DTD1 D-aminoacyl-tRNA deacylase 1 in Bos taurus

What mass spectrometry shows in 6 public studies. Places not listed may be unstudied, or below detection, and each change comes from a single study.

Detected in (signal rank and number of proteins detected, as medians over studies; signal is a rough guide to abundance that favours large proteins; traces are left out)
  8-12 cell embryo	rank 940 of 1600 (1 study)
  embryo	rank 1100 of 1700 (1 study)
  4-6 cell embryo	rank 1100 of 1600 (1 study)
  granulosa cells	rank 2200 of 4100 (1 study)
  blastocyst	rank 1600 of 2300 (1 study)
  arcuate nucleus	rank 2500 of 4300 (1 study)
  kidney	rank 3300 of 5200 (1 study)